RELA – Transcription factor p65 in Gallus gallus

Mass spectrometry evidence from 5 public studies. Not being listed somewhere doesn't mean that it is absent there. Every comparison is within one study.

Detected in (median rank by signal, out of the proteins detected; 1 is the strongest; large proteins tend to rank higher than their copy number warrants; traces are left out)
• midbrain; no. 1600 of 5800 (1 study)
• DT40 cells; no. 2600 of 6100 (1 study)
• liver; no. 2600 of 5300 (1 study)
• chondrogenic micromass culture; no. 2700 of 5900 (1 study)
• bursa of Fabricius (Gallus gallus with Reticuloendotheliosis virus); no. 3000 of 5600 (1 study)

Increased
• day 15 vs day 1 of chondrogenic culture [chondrogenic micromass cultures from chicken embryonic limb bud chondroprogenitor cells]: 1.6-fold (n=3)